== PE P-18:0_20:4 ==

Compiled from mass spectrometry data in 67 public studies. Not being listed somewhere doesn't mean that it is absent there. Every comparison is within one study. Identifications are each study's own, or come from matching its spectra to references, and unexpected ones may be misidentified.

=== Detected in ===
  blood plasma (Homo sapiens) — 8 studies
  liver (Mus musculus) — 5 studies
  blood plasma (Mus musculus) — 5 studies
  brain (Mus musculus) — 3 studies
  feces (Mus musculus) — 3 studies
  HEK293 cells (Homo sapiens) — 2 studies
  blood serum (Homo sapiens) — 2 studies
  iPSC-derived microglia (Homo sapiens) — 2 studies
  Hep3B cells (Homo sapiens) — 2 studies
  heart (Mus musculus) — 2 studies
  ear skin (Mus musculus) — 2 studies
  bone marrow-derived macrophages (Mus musculus) — 2 studies
  right ventricle (Ovis aries) — 2 studies
  blood plasma (Canis lupus familiaris) — 1 study
  1771 cells (Canis lupus familiaris) — 1 study
  17CM98 cells (Canis lupus familiaris) — 1 study
  Abram cells (Canis lupus familiaris) — 1 study
  Angus cells (Canis lupus familiaris) — 1 study
  Bliley cells (Canis lupus familiaris) — 1 study
  C2 cells (Canis lupus familiaris) — 1 study
  CML10C2 cells (Canis lupus familiaris) — 1 study
  CML6M cells (Canis lupus familiaris) — 1 study
  CMT12 cells (Canis lupus familiaris) — 1 study
  CMT27 cells (Canis lupus familiaris) — 1 study
  CTAC cells (Canis lupus familiaris) — 1 study
  Cindy-HSA cells (Canis lupus familiaris) — 1 study
  D17 cells (Canis lupus familiaris) — 1 study
  DH82 cells (Canis lupus familiaris) — 1 study
  Den-HSA cells (Canis lupus familiaris) — 1 study
  Gracie cells (Canis lupus familiaris) — 1 study
  HMPOS cells (Canis lupus familiaris) — 1 study
  Jones cells (Canis lupus familiaris) — 1 study
  Kinsey cells (Canis lupus familiaris) — 1 study
  McKinley cells (Canis lupus familiaris) — 1 study
  Moresco cells (Canis lupus familiaris) — 1 study
  Nike cells (Canis lupus familiaris) — 1 study
  OS24 cells (Canis lupus familiaris) — 1 study
  OSA8 cells (Canis lupus familiaris) — 1 study
  PARKS cells (Canis lupus familiaris) — 1 study
  SB cells (Canis lupus familiaris) — 1 study
  STSA-1 cells (Canis lupus familiaris) — 1 study
  Tyler1 cells (Canis lupus familiaris) — 1 study
  Tyler2 cells (Canis lupus familiaris) — 1 study
  Yamane cells (Canis lupus familiaris) — 1 study
  skeletal muscle (Danio rerio) — 1 study
  whole body (Haemonchus contortus) — 1 study
  dried blood spots (Homo sapiens) — 1 study
  subcutaneous adipose tissue (Homo sapiens) — 1 study
  visceral adipose tissue (Homo sapiens) — 1 study
  MDA-MB-231 cells (Homo sapiens) — 1 study
  bone (Homo sapiens) — 1 study
  superior frontal grey matter (Homo sapiens) — 1 study
  superior frontal white matter (Homo sapiens) — 1 study
  superior parietal grey matter (Homo sapiens) — 1 study
  superior parietal white matter (Homo sapiens) — 1 study
  hippocampus (Homo sapiens) — 1 study
  umbilical cord blood plasma (Homo sapiens) — 1 study
  HCT116 spheroids (Homo sapiens) — 1 study
  HT-29 spheroids (Homo sapiens) — 1 study
  aortic valve (Homo sapiens) — 1 study
  U2OS cells (Homo sapiens) — 1 study
  MCF-7 cells (Homo sapiens) — 1 study
  T-47D cells (Homo sapiens) — 1 study
  A549 cells (Homo sapiens) — 1 study
  MIA PaCa-2 cells (Homo sapiens) — 1 study
  HAP1 cells (Homo sapiens) — 1 study
  dorsolateral prefrontal cortex (Homo sapiens) — 1 study
  HT-1080 cells (Homo sapiens) — 1 study
  adipocyte spheroids (Homo sapiens) — 1 study
  microglia (Homo sapiens) — 1 study
  C2C12 cells (Mus musculus) — 1 study
  adrenal gland (Mus musculus) — 1 study
  brown adipose tissue (Mus musculus) — 1 study
  eye (Mus musculus) — 1 study
  kidney (Mus musculus) — 1 study
  skeletal muscle (Mus musculus) — 1 study
  small intestine (Mus musculus) — 1 study
  testis (Mus musculus) — 1 study
  white adipose tissue (Mus musculus) — 1 study
  cecal contents (Mus musculus) — 1 study
  cecal contents (Mus musculus with Clostridioides difficile) — 1 study
  embryonic fibroblasts (Mus musculus) — 1 study
  inguinal adipose tissue (Mus musculus) — 1 study
  perigonadal adipose tissue (Mus musculus) — 1 study
  lung (Mus musculus) — 1 study
  heart ventricle (Mus musculus) — 1 study
  liver tumor (Mus musculus) — 1 study
  mPDAC1 cells (Mus musculus) — 1 study
  pancreatic tumor cancer cells (Mus musculus) — 1 study
  pancreatic cancer cells (Mus musculus) — 1 study
  blood serum (Mus musculus) — 1 study
  microglia (Mus musculus) — 1 study
  CD8+ T cells (Mus musculus) — 1 study
  cortex (Mus musculus) — 1 study
  spleen (Myotis lucifugus) — 1 study
  spleen (Myotis lucifugus with Pseudogymnoascus destructans) — 1 study
  white adipose tissue (Myotis lucifugus) — 1 study

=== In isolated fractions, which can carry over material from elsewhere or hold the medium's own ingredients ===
  skeletal muscle, mitochondria (Homo sapiens) — 1 study
  heart, mitochondria (Mus musculus) — 1 study
  blood plasma, lipoprotein fractions (Mus musculus) — 1 study
  kidney cortex, mitochondria (Rattus norvegicus) — 1 study

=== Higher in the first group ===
  dnPI3K transgene (homozygous) vs non-transgenic, females — atria of approximately 20-week-old female FVB/N mice — 1.7× (n=10)
  dnPI3K transgene (homozygous) vs non-transgenic, males — atria of approximately 20-week-old male FVB/N mice — 1.8× (n=7)
  low-fiber purified diet vs chow, both with anti-PD-1 — serum of female C57BL/6J mice bearing subcutaneous tumors — 1.8× (n=8)
  acetylated LDL preload vs untreated — bone marrow-derived macrophages from male C57BL/6J mice — 1.5× (n=4)
  TLR3 ligand (48 h) vs untreated — bone marrow-derived macrophages from male C57BL/6J mice — 1.5× (n=4)
  TLR3 ligand (24 h) vs untreated — bone marrow-derived macrophages differentiated in culture from C57BL/6J mice — 1.8× (n=4)
  TLR4 ligand (24 h) vs untreated — bone marrow-derived macrophages differentiated in culture from C57BL/6J mice — 1.7× (n=4)
  TLR3 ligand (48 h) vs untreated, wild type — bone marrow-derived macrophages from C57BL/6J mice — 1.6× (n=3)
  TLR3 ligand (48 h) vs untreated — bone marrow-derived macrophages from C57BL/6J mice — 1.6× (n=4)
  TLR3 ligand vs untreated — bone marrow-derived macrophages from C57BL/6J mice, wild-type — 2× (n=4)
  TLR4 ligand vs untreated — bone marrow-derived macrophages from C57BL/6J mice, wild-type — 1.7× (n=4)
  TLR4 ligand plus interferon-gamma vs untreated — bone marrow-derived macrophages from C57BL/6J mice, wild-type — 1.9× (n=4)
  G6pd knockout vs G6pd control — activated splenic naive CD8+ T cells from male C57BL/6J mice, cultured with anti-CD3, anti-CD28 and IL-2 for 24 h — 2.6× (n=3)
  30 h after C. difficile challenge vs before challenge — cecal content of cefoperazone-treated adult C57BL/6 mice — 2.2× (n=7)
  high-cellulose purified diet with 1.9% inulin vs low-fiber purified diet, both with anti-PD-1 — feces of female C57BL/6J mice bearing subcutaneous tumors — 4.9× (n=6)
  alkylglycerol diet vs standard chow, in dilated cardiomyopathy — ventricles of 26-week-old female mice — 2.5× (n=7)
  alkylglycerol diet vs standard chow, in non-transgenic mice — ventricles of 26-week-old female mice — 2× (n=11)
  alkylglycerol diet vs standard chow, in dilated cardiomyopathy — ventricles of 26-week-old male mice — 1.9× (n=8)
  alkylglycerol diet vs standard chow, in non-transgenic mice — ventricles of 26-week-old male mice — 2.2× (n=7)
  GBA1 knockout vs wild type — human iPSC-derived microglia-like cells (iMG) — 2.3× (n=3)
  giredestrant (7 days) vs DMSO — human MCF-7 breast cancer cells — 2.7× (n=4)
  giredestrant (14 days) vs DMSO — human MCF-7 breast cancer cells — 2.5× (n=4)
  giredestrant (1 nM, 7 days) vs DMSO — human MCF-7 breast cancer cells — 2.8× (n=4)
  palbociclib (200 nM, 7 days) vs DMSO — human MCF-7 breast cancer cells — 1.7× (n=4)
  giredestrant plus palbociclib (7 days) vs DMSO — human MCF-7 breast cancer cells — 4.4× (n=4)
  lipid-depleted vs lipid-replete serum, in RPMI — KrasG12D; Trp53-null mouse pancreatic ductal adenocarcinoma cells (mPDAC1) cultured in RPMI-1640 — 2.4× (n=3)
  giredestrant (1 nM, 7 days) vs DMSO — human T-47D breast cancer cells — 1.7× (n=4)
  palbociclib (200 nM, 7 days) vs DMSO — human T-47D breast cancer cells — 1.8× (n=4)
  giredestrant plus palbociclib (7 days) vs DMSO — human T-47D breast cancer cells — 2.8× (n=4)

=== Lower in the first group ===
  Fads2 knockout vs wild type — adrenal gland of 8-10 week old male C57BL/6J mice — 5.9× (n=3)
  calcific vs mildly diseased section — tricuspid aortic valve tissue from female patients with fibro-calcific aortic valve disease — 1.8× (n=6)
  pancreatic cancer vs healthy — human blood plasma — 3.5× (n=104)
  sepsis-induced indirect (extrapulmonary) ARDS vs healthy controls — serum of adult people — 3.8× (n=30)
  sepsis-induced direct (pulmonary) ARDS vs healthy controls — serum of adult people — 4.7× (n=30)
  TLR2 ligand (48 h) vs untreated — bone marrow-derived macrophages from male C57BL/6J mice — 1.6× (n=4)
  TLR4 ligand vs untreated, in IFNAR knockout cells — bone marrow-derived macrophages from C57BL/6J mice, IFNAR knockout — 1.8× (n=4)
  TLR4 ligand plus interferon-gamma vs untreated, in IFNAR knockout cells — bone marrow-derived macrophages from C57BL/6J mice, IFNAR knockout — 1.7× (n=4)
  Fads2 knockout vs wild type — brain of 8-10 week old male C57BL/6J mice — 2× (n=3)
  Fads2 knockout vs wild type — brown adipose tissue of 8-10 week old male C57BL/6J mice — 3.7× (n=3)
  Fads2 knockout vs wild type — ear skin of 8-10 week old male C57BL/6J mice — 3× (n=3)
  Fads2 knockout vs wild type — eye of 8-10 week old male C57BL/6J mice — 4.2× (n=3)
  grain-based chow vs low-fiber purified diet, both with anti-PD-1 — feces of female C57BL/6J mice bearing subcutaneous tumors — quantified only in Low-fiber purified (n=6)
  Fads2 knockout vs wild type — kidney of 8-10 week old male C57BL/6J mice — 3.3× (n=3)
  Fads2 knockout vs wild type — liver of 8-10 week old male C57BL/6J mice — 6.5× (n=3)
  Fads2 knockout vs wild type — skeletal muscle of 8-10 week old male C57BL/6J mice — 3.5× (n=3)
  Fads2 knockout vs wild type — small intestine of 8-10 week old male C57BL/6J mice — 3.5× (n=3)
  Fads2 knockout vs wild type — testis of 8-10 week old male C57BL/6J mice — 4.7× (n=3)
  Fads2 knockout vs wild type — white adipose tissue of 8-10 week old male C57BL/6J mice — 4.4× (n=3)